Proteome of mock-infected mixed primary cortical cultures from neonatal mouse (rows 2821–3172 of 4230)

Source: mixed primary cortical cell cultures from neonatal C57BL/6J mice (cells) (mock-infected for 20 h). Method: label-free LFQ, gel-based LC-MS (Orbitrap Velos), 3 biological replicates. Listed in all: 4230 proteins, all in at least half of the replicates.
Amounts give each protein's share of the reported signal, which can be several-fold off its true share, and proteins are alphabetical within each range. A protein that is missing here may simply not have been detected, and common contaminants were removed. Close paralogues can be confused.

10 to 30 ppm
  Abr [Q5SSL4]
  Acsl1 [P41216]
  Agpat4 [Q8K4X7]
  Aif1l [Q9EQX4]
  Amz2 [Q400C8]
  Anapc2 [Q8BZQ7]
  Ankhd1 [E9Q1M6]
  Ankrd28 [Q505D1]
  Armc8 [Q9DBR3]
  Atp13a1 [Q9EPE9]
  Atp6ap2 [Q9CYN9]
  Baiap2 [Q8BKX1]
  Cdh4 [P39038]
  Cmtr1 [Q9DBC3]
  Commd2 [Q8BXC6]
  Commd4 [Q9CQ02]
  Comtd1 [Q8BIG7]
  Denr [Q9CQJ6]
  Dhps [Q3TXU5]
  Dhx30 [Q99PU8]
  Dkc1 [Q9ESX5]
  Dtx3 [Q80V91]
  Efl1 [Q8C0D5]
  Eif1b [Q9CXU9]
  Eif2b4 [Q61749]
  Emc10 [Q3TAS6]
  Erbin [Q80TH2]
  Exoc2 [Q9D4H1]
  Exosc7 [Q9D0M0]
  Folh1 [O35409]
  Galnt1 [O08912]
  Hdhd5 [Q91WM2]
  Herc1 [E9PZP8]
  Ids [Q08890]
  Ift25 [Q9D6H2]
  Iglon5 [Q8HW98]
  Irf2bpl [Q8K3X4]
  Itga5 [P11688]
  Itgb5 [O70309]
  Itpr1 [P11881]
  Lgals3bp [Q07797]
  Lima1 [Q9ERG0]
  Lyrm4 [Q8K215]
  Man1c1 [Q6NXK9]
  Maneal [Q6P1J0]
  Mapda [Q80SY6]
  Mrpl11 [Q9CQF0]
  Mrpl17 [Q9D8P4]
  Mrpl20 [Q9CQL4]
  Mrps2 [Q924T2]
  Msh6 [P54276]
  Nup43 [P59235]
  Pds5a [Q6A026]
  Pelo [Q80X73]
  Plch1 [Q4KWH5]
  Plod2 [Q9R0B9]
  Pogz [Q8BZH4]
  Prkaa1 [Q5EG47]
  Pygl [Q9ET01]
  Rabgap1l [A6H6A9]
  Rap1gap [A2ALS5]
  Rbm26 [Q6NZN0]
  Rnaseh2b [Q80ZV0]
  Rnf13 [O54965]
  Rnf14 [Q9JI90]
  Rnf214 [Q8BFU3]
  Rprd1a [Q8VDS4]
  Rps6ka3 [P18654]
  Rrp1 [P56183]
  Rtf1 [A2AQ19]
  Saal1 [Q9D2C2]
  Sestd1 [Q80UK0]
  Slc30a7 [Q9JKN1]
  Slc39a7 [Q31125]
  Slc9a6 [A1L3P4]
  Smpd2 [O70572]
  Supv3l1 [Q80YD1]
  Syn2 [Q64332]
  Synj2bp [Q9D6K5]
  Tab1 [Q8CF89]
  Tax1bp3 [Q9DBG9]
  Tbc1d17 [Q8BYH7]
  Tbce [Q8CIV8]
  Tbl1x [Q9QXE7]
  Tnc [Q80YX1]
  Ube2d2 [P62838]
  Ube3c [Q80U95]
  Ube4a [E9Q735]
  Ubxn1 [Q922Y1]
  Ubxn7 [Q6P5G6]
  Vps36 [Q91XD6]
  Wdr54 [Q9R0D8]
  Zc3h15 [Q3TIV5]

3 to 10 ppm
  Aamdc [Q8R0P4]
  Aamp [Q3TJ22]
  Abca1 [P41233]
  Abcf2 [Q99LE6]
  Abi2 [P62484]
  Acad10 [Q8K370]
  Acot8 [P58137]
  Actl6b [Q99MR0]
  Adam10 [O35598]
  Aldh1b1 [Q9CZS1]
  Ankrd44 [B2RXR6]
  Apba1 [B2RUJ5]
  Armc6 [Q8BNU0]
  Arpc1b [Q9WV32]
  Arpin [Q9D0A3]
  Aspscr1 [Q8VBT9]
  Astn1 [Q61137]
  Atp1b3 [P97370]
  Atp6v1g2 [Q9WTT4]
  Atpaf2 [Q91YY4]
  Bag2 [Q91YN9]
  Brk1 [Q91VR8]
  Camk1 [Q91YS8]
  Cbl [P22682]
  Ccdc22 [Q9JIG7]
  Ccz1 [Q8C1Y8]
  Chmp7 [Q8R1T1]
  Chn1 [Q91V57]
  Ciao2b [Q9D187]
  Ciapin1 [Q8WTY4]
  Clcc1 [Q99LI2]
  Clcn6 [O35454]
  Clint1 [Q99KN9]
  Cmtm5 [Q9D6G9]
  Cnot11 [Q9CWN7]
  Cnpy3 [Q9DAU1]
  Commd10 [Q8JZY2]
  Coq7 [P97478]
  Crabp1 [P62965]
  Crb2 [Q80YA8]
  Csrp2 [P97314]
  Ctnnd2 [O35927]
  Cyb5r1 [Q9DB73]
  Dctn5 [Q9QZB9]
  Dhrs7 [Q9CXR1]
  Dhx29 [Q6PGC1]
  Dmap1 [Q9JI44]
  Dpp10 [Q6NXK7]
  Dpp8 [Q80YA7]
  Dr1 [Q91WV0]
  Dym [Q8CHY3]
  Dync2li1 [Q8K0T2]
  Eef1akmt2 [Q9D853]
  Eif2b2 [Q99LD9]
  Epn2 [Q8CHU3]
  Evl [P70429]
  Exoc1 [Q8R3S6]
  Exoc3 [Q6KAR6]
  Exosc1 [Q9DAA6]
  Exosc10 [P56960]
  Exosc5 [Q9CRA8]
  Exosc8 [Q9D753]
  Fah [P35505]
  Fam210b [Q9D8B6]
  Fdx1 [P46656]
  Fen1 [P39749]
  Fgf1 [P61148]
  Fgf2 [P15655]
  Fndc3a [Q8BX90]
  Fsd1 [Q7TPM6]
  Fuca1 [Q99LJ1]
  Fyn [P39688]
  Gabpa [Q00422]
  Gid8 [Q9D7M1]
  Gja1 [P23242]
  Gnl1 [P36916]
  Gprin1 [Q3UNH4]
  Gtf3c3 [Q3TMP1]
  Gtf3c4 [Q8BMQ2]
  Hdhd3 [Q9CYW4]
  Hemk2 [Q6SKR2]
  Hmox2 [O70252]
  Ifih1 [Q8R5F7]
  Il6st [Q00560]
  Ilvbl [Q8BU33]
  Itga2 [Q62469]
  Itga3 [Q62470]
  Jpt2 [Q6PGH2]
  Kgd4 [Q9CQX8]
  Kif21b [Q9QXL1]
  Kyat1 [Q8BTY1]
  Lbr [Q3U9G9]
  Ldb1 [P70662]
  Lig1 [P37913]
  Lig3 [P97386]
  Limch1 [Q3UH68]
  Lnpk [Q7TQ95]
  Lpcat3 [Q91V01]
  Lrch2 [Q3UMG5]
  Lrp2 [A2ARV4]
  Lsm1 [Q8VC85]
  Lyplal1 [Q3UFF7]
  Maged1 [Q9QYH6]
  Magi1 [Q6RHR9]
  Man1a2 [P39098]
  Map2k4 [P47809]
  Mbd3 [Q9Z2D8]
  Mcmbp [Q8R3C0]
  Mcrip1 [Q3UGS4]
  Mef2c [Q8CFN5]
  Mesd [Q9ERE7]
  Mfn1 [Q811U4]
  Mien1 [Q9CQ86]
  Minpp1 [Q9Z2L6]
  Mpc1 [P63030]
  Mprip [P97434]
  Mrpl18 [Q9CQL5]
  Mrpl50 [Q8VDT9]
  Mrps15 [Q9DC71]
  Mrps5 [Q99N87]
  Mthfd1l [Q3V3R1]
  Mtif2 [Q91YJ5]
  Mycbp [Q9EQS3]
  Myo7a [P97479]
  Naa30 [Q8CES0]
  Nanp [Q9CPT3]
  Nck2 [O55033]
  Ndel1 [Q9ERR1]
  Ndufaf3 [Q9JKL4]
  Nelfb [Q8C4Y3]
  Nell2 [Q61220]
  Niban2 [Q8R1F1]
  Nrbp2 [Q91V36]
  Nrxn3 [Q6P9K9]
  Nsd2 [Q8BVE8]
  Nt5c3b [Q3UFY7]
  Nudcd1 [Q6PIP5]
  Nudcd2 [Q9CQ48]
  Nudt4 [Q8R2U6]
  Nup37 [Q9CWU9]
  Nup62 [Q63850]
  Ociad2 [Q9D8W7]
  Ostc [Q78XF5]
  Otud6b [Q8K2H2]
  Panx1 [Q9JIP4]
  Papola [Q61183]
  Parl [Q5XJY4]
  Parn [Q8VDG3]
  Pdlim1 [O70400]
  Pdp1 [Q3UV70]
  Pecr [Q99MZ7]
  Pggt1b [Q8BUY9]
  Phactr4 [Q501J7]
  Pigg [D3YTQ6]
  Pih1d1 [Q9CQJ2]
  Pir [Q9D711]
  Plod1 [Q9R0E2]
  Polr1c [P52432]
  Polr2l [P62876]
  Pomgnt2 [Q8BW41]
  Ppil3 [Q9D6L8]
  Ppm1f [Q8CGA0]
  Ppox [P51175]
  Ppp1r9a [H3BKQ7]
  Ppp2r5a [Q6PD03]
  Ppp6r1 [Q7TSI3]
  Pqbp1 [Q91VJ5]
  Prxl2b [Q9DB60]
  Psmb9 [P28076]
  Psmd10 [Q9Z2X2]
  Ptpn1 [P35821]
  Pygm [Q9WUB3]
  Rab11a [P62492]
  Rab8b [P61028]
  Ralgapb [Q8BQZ4]
  Ranbp9 [P69566]
  Rap1a [P62835]
  Rasa3 [Q60790]
  Rbm17 [Q8JZX4]
  Rbmx [Q9WV02]
  Rdh13 [Q8CEE7]
  Renbp [P82343]
  Rfc3 [Q8R323]
  Rfc4 [Q99J62]
  Rfk [Q8CFV9]
  Rhoc [Q62159]
  Rhog [P84096]
  Ric8a [Q3TIR3]
  Rnf2 [Q9CQJ4]
  Rock1 [P70335]
  Rpa2 [Q62193]
  Rras2 [P62071]
  Scai [Q8C8N2]
  Sec61a2 [Q9JLR1]
  Selenoi [Q80TA1]
  Serhl [Q9EPB5]
  Siae [P70665]
  Slc2a1 [P17809]
  Slc33a1 [Q99J27]
  Slc44a2 [Q8BY89]
  Slirp [Q9D8T7]
  Sltm [Q8CH25]
  Smad4 [P97471]
  Smim7 [Q5RKS2]
  Snap23 [O09044]
  Snx18 [Q91ZR2]
  Sparc [P07214]
  Spryd7 [Q3TFQ1]
  Sptlc1 [O35704]
  Sqstm1 [Q64337]
  Srp19 [Q9D7A6]
  Srpra [Q9DBG7]
  Ssu72 [Q9CY97]
  Stag1 [Q9D3E6]
  Stn1 [Q8K2X3]
  Stx1a [O35526]
  Stx6 [Q9JKK1]
  Svop [Q8BFT9]
  Swap70 [Q6A028]
  Syap1 [Q9D5V6]
  Tars3 [Q8BLY2]
  Tbck [Q8BM85]
  Tex264 [E9Q137]
  Timm21 [Q8CCM6]
  Tmed1 [Q3V009]
  Tmt1a [Q8C6B0]
  Tor1a [Q9ER39]
  Tprkb [Q8QZZ7]
  Trp53i11 [Q4QQM4]
  Tsr2 [Q8C8T8]
  Ttc1 [Q91Z38]
  Ttc9 [Q3V038]
  Ttl [P38585]
  Tubgcp3 [P58854]
  Uba5 [Q8VE47]
  Ube2j1 [Q9JJZ4]
  Ubr7 [Q8BU04]
  Uros [P51163]
  Usp19 [Q3UJD6]
  Vangl2 [Q91ZD4]
  Vat1l [Q80TB8]
  Vil1 [Q62468]
  Vmp1 [Q99KU0]
  Vps13c [Q8BX70]
  Vps35l [Q8BWQ6]
  Vps50 [Q8CI71]
  Vps52 [Q8C754]
  Wbp11 [Q923D5]
  Wdr35 [Q8BND3]
  Wdr6 [Q99ME2]
  Wtap [Q9ER69]
  Wwox [Q91WL8]
  Xrcc1 [Q60596]
  Yipf3 [Q3UDR8]
  Ylpm1 [Q9R0I7]
  Yme1l1 [O88967]
  Zc3h18 [Q0P678]
  Zdhhc17 [Q80TN5]
  Zmiz1 [Q6P1E1]